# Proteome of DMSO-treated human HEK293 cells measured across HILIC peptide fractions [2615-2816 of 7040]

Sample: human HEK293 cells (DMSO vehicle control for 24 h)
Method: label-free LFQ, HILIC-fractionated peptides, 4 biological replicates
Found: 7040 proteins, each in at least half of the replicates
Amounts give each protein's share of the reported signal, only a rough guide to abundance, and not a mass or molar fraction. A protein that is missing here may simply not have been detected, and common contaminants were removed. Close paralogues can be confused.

| Gene | Protein | Share (ppm) | Found in |
| --- | --- | --- | --- |
| F11R | Junctional adhesion molecule A | 49 | 4/4 |
| TBK1 | Serine/threonine-protein kinase TBK1 | 49 | 4/4 |
| OGA | Protein O-GlcNAcase | 49 | 4/4 |
| YTHDF3 | YTH domain-containing family protein 3 | 48 | 4/4 |
| BROX | BRO1 domain-containing protein BROX | 48 | 4/4 |
| SGPL1 | Sphingosine-1-phosphate lyase 1 | 48 | 4/4 |
| RBM22 | Pre-mRNA-splicing factor RBM22 | 48 | 4/4 |
| SNCA | Alpha-synuclein | 48 | 4/4 |
| CCDC93 | Coiled-coil domain-containing protein 93 | 48 | 4/4 |
| EMC2 | ER membrane protein complex subunit 2 | 48 | 4/4 |
| FANCD2 | Fanconi anemia group D2 protein | 48 | 4/4 |
| POM121C | Nuclear envelope pore membrane protein POM 121C | 48 | 4/4 |
| PCID2 | PCI domain-containing protein 2 | 48 | 4/4 |
| NDUFS4 | NADH dehydrogenase [ubiquinone] iron-sulfur protein 4, mitochondrial | 48 | 4/4 |
| MAPRE2 | Microtubule-associated protein RP/EB family member 2 | 48 | 4/4 |
| PIK3C3 | Phosphatidylinositol 3-kinase catalytic subunit type 3 | 48 | 4/4 |
| MAX | Protein max | 48 | 4/4 |
| CWF19L1 | CWF19-like protein 1 | 48 | 4/4 |
| ABHD11 | sn-1-specific diacylglycerol lipase ABHD11 | 48 | 4/4 |
| GGA1 | ADP-ribosylation factor-binding protein GGA1 | 48 | 4/4 |
| GPD1L | Glycerol-3-phosphate dehydrogenase 1-like protein | 48 | 4/4 |
| HNRNPH2 | Heterogeneous nuclear ribonucleoprotein H2 | 48 | 4/4 |
| ARL6IP4 | ADP-ribosylation factor-like protein 6-interacting protein 4 | 48 | 4/4 |
| JMJD6 | Bifunctional arginine demethylase and lysyl-hydroxylase JMJD6 | 48 | 4/4 |
| DMAP1 | DNA methyltransferase 1-associated protein 1 | 48 | 4/4 |
| NRBP1 | Nuclear receptor-binding protein | 48 | 4/4 |
| MRPS14 | Small ribosomal subunit protein uS14m | 48 | 4/4 |
| SURF4 | Surfeit locus protein 4 | 48 | 4/4 |
| OSGEPL1 | tRNA N6-adenosine threonylcarbamoyltransferase, mitochondrial | 48 | 4/4 |
| TBC1D4 | TBC1 domain family member 4 | 48 | 4/4 |
| SERPINB9 | Serpin B9 | 48 | 4/4 |
| LLGL1 | Lethal(2) giant larvae protein homolog 1 | 48 | 4/4 |
| DOCK7 | Dedicator of cytokinesis protein 7 | 48 | 4/4 |
| DAXX | Death domain-associated protein 6 | 48 | 4/4 |
| GAK | Cyclin-G-associated kinase | 47 | 4/4 |
| PRPSAP1 | Phosphoribosyl pyrophosphate synthase-associated protein 1 | 47 | 4/4 |
| MED1 | Mediator of RNA polymerase II transcription subunit 1 | 47 | 4/4 |
| CEP43 | Centrosomal protein 43 | 47 | 4/4 |
| FAF1 | FAS-associated factor 1 | 47 | 4/4 |
| SNX4 | Sorting nexin-4 | 47 | 4/4 |
| IFT27 | Intraflagellar transport protein 27 homolog | 47 | 4/4 |
| MCAT | Malonyl-CoA-acyl carrier protein transacylase, mitochondrial | 47 | 4/4 |
| SWAP70 | Switch-associated protein 70 | 47 | 4/4 |
| TTC4 | Tetratricopeptide repeat protein 4 | 47 | 4/4 |
| PHKB | Phosphorylase b kinase regulatory subunit beta | 47 | 4/4 |
| POLR3A | DNA-directed RNA polymerase III subunit RPC1 | 47 | 4/4 |
| TOLLIP | Toll-interacting protein | 47 | 4/4 |
| ARHGEF1 | Rho guanine nucleotide exchange factor 1 | 47 | 4/4 |
| CDT1 | DNA replication factor Cdt1 | 47 | 4/4 |
| CBFB | Core-binding factor subunit beta | 47 | 4/4 |
| ABCB10 | ATP-binding cassette sub-family B member 10, mitochondrial | 47 | 4/4 |
| MIEN1 | Migration and invasion enhancer 1 | 47 | 4/4 |
| FAM32A | Protein FAM32A | 47 | 4/4 |
| P3H1 | Prolyl 3-hydroxylase 1 | 47 | 4/4 |
| RING1 | E3 ubiquitin-protein ligase RING1 | 47 | 4/4 |
| CRTC2 | CREB-regulated transcription coactivator 2 | 47 | 4/4 |
| PKP3 | Plakophilin-3 | 47 | 4/4 |
| SDE2 | Splicing regulator SDE2 | 47 | 4/4 |
| RSF1 | Remodeling and spacing factor 1 | 47 | 4/4 |
| ABCF3 | ATP-binding cassette sub-family F member 3 | 47 | 4/4 |
| LZTFL1 | Leucine zipper transcription factor-like protein 1 | 47 | 4/4 |
| EARS2 | Nondiscriminating glutamyl-tRNA synthetase EARS2, mitochondrial | 47 | 4/4 |
| DCAKD | Dephospho-CoA kinase domain-containing protein | 47 | 4/4 |
| MRPL2 | Large ribosomal subunit protein uL2m | 47 | 4/4 |
| RBM27 | RNA-binding protein 27 | 47 | 4/4 |
| HEATR3 | HEAT repeat-containing protein 3 | 47 | 4/4 |
| SH3GLB2 | Endophilin-B2 | 47 | 4/4 |
| RDH14 | Retinol dehydrogenase 14 | 47 | 4/4 |
| CTR9 | RNA polymerase-associated protein CTR9 homolog | 47 | 4/4 |
| PDXP | Chronophin | 47 | 4/4 |
| COPG2 | Coatomer subunit gamma-2 | 47 | 4/4 |
| MRPS26 | Small ribosomal subunit protein mS26 | 47 | 4/4 |
| BAIAP2 | BAR/IMD domain-containing adapter protein 2 | 46 | 4/4 |
| KLC4 | Kinesin light chain 4 | 46 | 4/4 |
| AAAS | Aladin | 46 | 4/4 |
| SKIC2 | Superkiller complex protein 2 | 46 | 4/4 |
| WAC | WW domain-containing adapter protein with coiled-coil | 46 | 4/4 |
| TMEM97 | Sigma intracellular receptor 2 | 46 | 4/4 |
| CDIPT | CDP-diacylglycerol--inositol 3-phosphatidyltransferase | 46 | 4/4 |
| C1orf52 | UPF0690 protein C1orf52 | 46 | 4/4 |
| STX4 | Syntaxin-4 | 46 | 4/4 |
| MRPL41 | Large ribosomal subunit protein mL41 | 46 | 4/4 |
| ESYT2 | Extended synaptotagmin-2 | 46 | 4/4 |
| IKBIP | Inhibitor of nuclear factor kappa-B kinase-interacting protein | 46 | 4/4 |
| CYB5R1 | NADH-cytochrome b5 reductase 1 | 46 | 4/4 |
| MTOR | Serine/threonine-protein kinase mTOR | 46 | 4/4 |
| PCDH17 | Protocadherin-17 | 46 | 4/4 |
| EXOC4 | Exocyst complex component 4 | 46 | 4/4 |
| KDM2A | Lysine-specific demethylase 2A | 46 | 4/4 |
| GLDC | Glycine dehydrogenase (decarboxylating), mitochondrial | 46 | 4/4 |
| EXOSC4 | Exosome complex component RRP41 | 46 | 4/4 |
| SS18 | Protein SSXT | 46 | 4/4 |
| DPF2 | Zinc finger protein ubi-d4 | 46 | 4/4 |
| GTF3C1 | General transcription factor 3C polypeptide 1 | 46 | 4/4 |
| FBXO7 | F-box only protein 7 | 46 | 4/4 |
| NSRP1 | Nuclear speckle splicing regulatory protein 1 | 46 | 4/4 |
| NELFA | Negative elongation factor A | 46 | 4/4 |
| ARID2 | AT-rich interactive domain-containing protein 2 | 46 | 4/4 |
| TFCP2 | Alpha-globin transcription factor CP2 | 46 | 4/4 |
| COA6 | Cytochrome c oxidase assembly factor 6 homolog | 46 | 4/4 |
| SNX12 | Sorting nexin-12 | 46 | 4/4 |
| COPS7A | COP9 signalosome complex subunit 7a | 46 | 4/4 |
| UPF3B | Regulator of nonsense transcripts 3B | 46 | 4/4 |
| GTF3C5 | General transcription factor 3C polypeptide 5 | 46 | 4/4 |
| MED22 | Mediator of RNA polymerase II transcription subunit 22 | 46 | 4/4 |
| GPX8 | Probable glutathione peroxidase 8 | 46 | 4/4 |
| SRPK2 | SRSF protein kinase 2 | 46 | 4/4 |
| DHX29 | ATP-dependent RNA helicase DHX29 | 46 | 4/4 |
| CNOT10 | CCR4-NOT transcription complex subunit 10 | 46 | 4/4 |
| METTL2A | tRNA N(3)-cytidine methyltransferase METTL2A | 46 | 4/4 |
| ILVBL | 2-hydroxyacyl-CoA lyase 2 | 46 | 4/4 |
| PPP2R5A | Serine/threonine-protein phosphatase 2A 56 kDa regulatory subunit alpha isoform | 46 | 4/4 |
| UTP25 | U3 small nucleolar RNA-associated protein 25 homolog | 46 | 4/4 |
| SETD2 | Histone-lysine N-methyltransferase SETD2 | 46 | 4/4 |
| FRG1 | Protein FRG1 | 46 | 4/4 |
| YLPM1 | YLP motif-containing protein 1 | 46 | 4/4 |
| TMT1A | Thiol S-methyltransferase TMT1A | 46 | 4/4 |
| TOM1 | Target of Myb1 membrane trafficking protein | 46 | 4/4 |
| SCAF1 | Splicing factor, arginine/serine-rich 19 | 46 | 4/4 |
| ATXN2 | Ataxin-2 | 46 | 4/4 |
| RGS10 | Regulator of G-protein signaling 10 | 46 | 4/4 |
| PRKCA | Protein kinase C alpha type | 45 | 4/4 |
| MCCC1 | Methylcrotonoyl-CoA carboxylase subunit alpha, mitochondrial | 45 | 4/4 |
| PARVA | Alpha-parvin | 45 | 4/4 |
| S100A10 | Protein S100-A10 | 45 | 3/4 |
| FASTKD2 | FAST kinase domain-containing protein 2, mitochondrial | 45 | 4/4 |
| RHOC | Rho-related GTP-binding protein RhoC | 45 | 4/4 |
| MAP7D2 | MAP7 domain-containing protein 2 | 45 | 4/4 |
| PLK1 | Serine/threonine-protein kinase PLK1 | 45 | 4/4 |
| EPS15 | Epidermal growth factor receptor substrate 15 | 45 | 4/4 |
| MRPS5 | Small ribosomal subunit protein uS5m | 45 | 4/4 |
| TRAPPC5 | Trafficking protein particle complex subunit 5 | 45 | 4/4 |
| CAMK2D | Calcium/calmodulin-dependent protein kinase type II subunit delta | 45 | 4/4 |
| SERPINB1 | Leukocyte elastase inhibitor | 45 | 4/4 |
| GAMT | Guanidinoacetate N-methyltransferase | 45 | 4/4 |
| LANCL2 | LanC-like protein 2 | 45 | 4/4 |
| SMARCB1 | SWI/SNF-related matrix-associated actin-dependent regulator of chromatin subfamily B member 1 | 45 | 4/4 |
| TRUB1 | Pseudouridylate synthase TRUB1 | 45 | 4/4 |
| TAB1 | TGF-beta-activated kinase 1 and MAP3K7-binding protein 1 | 45 | 4/4 |
| CTPS2 | CTP synthase 2 | 45 | 4/4 |
| IFIT5 | Interferon-induced protein with tetratricopeptide repeats 5 | 45 | 4/4 |
| CHAF1A | Chromatin assembly factor 1 subunit A | 45 | 4/4 |
| RPS6KA3 | Ribosomal protein S6 kinase alpha-3 | 45 | 4/4 |
| RANGRF | Ran guanine nucleotide release factor | 45 | 4/4 |
| TRIM26 | Tripartite motif-containing protein 26 | 45 | 4/4 |
| DDX10 | Probable ATP-dependent RNA helicase DDX10 | 45 | 4/4 |
| RMDN3 | Regulator of microtubule dynamics protein 3 | 45 | 4/4 |
| DACH1 | Dachshund homolog 1 | 45 | 4/4 |
| GGPS1 | Geranylgeranyl pyrophosphate synthase | 45 | 4/4 |
| FAHD1 | Oxaloacetate tautomerase FAHD1, mitochondrial | 45 | 4/4 |
| PDLIM7 | PDZ and LIM domain protein 7 | 45 | 4/4 |
| MICU1 | Calcium uptake protein 1, mitochondrial | 45 | 4/4 |
| MOV10 | Helicase MOV-10 | 45 | 4/4 |
| RBM19 | Probable RNA-binding protein 19 | 45 | 4/4 |
| MPRIP | Myosin phosphatase Rho-interacting protein | 45 | 4/4 |
| CASP7 | Caspase-7 | 44 | 4/4 |
| TMED4 | Transmembrane emp24 domain-containing protein 4 | 44 | 4/4 |
| CCDC91 | Coiled-coil domain-containing protein 91 | 44 | 2/4 |
| GNAI3 | Guanine nucleotide-binding protein G(i) subunit alpha-3 | 44 | 4/4 |
| ASCC2 | Activating signal cointegrator 1 complex subunit 2 | 44 | 4/4 |
| AP2A1 | AP-2 complex subunit alpha-1 | 44 | 4/4 |
| WDR3 | WD repeat-containing protein 3 | 44 | 4/4 |
| MRPS30 | Large ribosomal subunit protein mL65 | 44 | 4/4 |
| TRRAP | Transformation/transcription domain-associated protein | 44 | 4/4 |
| XPOT | Exportin-T | 44 | 4/4 |
| SMAP2 | Stromal membrane-associated protein 2 | 44 | 4/4 |
| AGPAT1 | 1-acyl-sn-glycerol-3-phosphate acyltransferase alpha | 44 | 3/4 |
| RB1CC1 | RB1-inducible coiled-coil protein 1 | 44 | 4/4 |
| CCDC137 | Coiled-coil domain-containing protein 137 | 44 | 4/4 |
| PDLIM3 | PDZ and LIM domain protein 3 | 44 | 4/4 |
| NCBP3 | Nuclear cap-binding protein subunit 3 | 44 | 4/4 |
| EFL1 | Elongation factor-like GTPase 1 | 44 | 4/4 |
| ROCK2 | Rho-associated protein kinase 2 | 44 | 4/4 |
| CCDC97 | Coiled-coil domain-containing protein 97 | 44 | 4/4 |
| GTF2B | Transcription initiation factor IIB | 44 | 4/4 |
| GEMIN4 | Gem-associated protein 4 | 44 | 4/4 |
| C15orf40 | UPF0235 protein C15orf40 | 44 | 4/4 |
| GTF3C2 | General transcription factor 3C polypeptide 2 | 44 | 4/4 |
| APOO | MICOS complex subunit MIC26 | 44 | 4/4 |
| DNAJC2 | DnaJ homolog subfamily C member 2 | 44 | 4/4 |
| CDC23 | Cell division cycle protein 23 homolog | 44 | 4/4 |
| NCAM1 | Neural cell adhesion molecule 1 | 44 | 4/4 |
| C9orf78 | Splicing factor C9orf78 | 44 | 4/4 |
| HIP1R | Huntingtin-interacting protein 1-related protein | 44 | 4/4 |
| APPL1 | DCC-interacting protein 13-alpha | 44 | 4/4 |
| RHEB | GTP-binding protein Rheb | 44 | 4/4 |
| GPN1 | GPN-loop GTPase 1 | 44 | 4/4 |
| SEC24B | Protein transport protein Sec24B | 44 | 4/4 |
| FERMT2 | Fermitin family homolog 2 | 44 | 4/4 |
| PIK3C2A | Phosphatidylinositol 4-phosphate 3-kinase C2 domain-containing subunit alpha | 43 | 4/4 |
| SELENOK | Selenoprotein K | 43 | 4/4 |
| SLX9 | Ribosome biogenesis protein SLX9 homolog | 43 | 4/4 |
| CRLF3 | Cytokine receptor-like factor 3 | 43 | 4/4 |
| CSNK1A1 | Casein kinase I isoform alpha | 43 | 4/4 |
| MEMO1 | Protein MEMO1 | 43 | 4/4 |
| SC5D | Lathosterol oxidase | 43 | 3/4 |
| DCTN3 | Dynactin subunit 3 | 43 | 4/4 |
| YES1 | Tyrosine-protein kinase Yes | 43 | 4/4 |
| WNK1 | Serine/threonine-protein kinase WNK1 | 43 | 4/4 |
| TMED7 | Transmembrane emp24 domain-containing protein 7 | 43 | 4/4 |
| PRR36 | Proline-rich protein 36 | 43 | 4/4 |
| POLR1F | DNA-directed RNA polymerase I subunit RPA43 | 43 | 4/4 |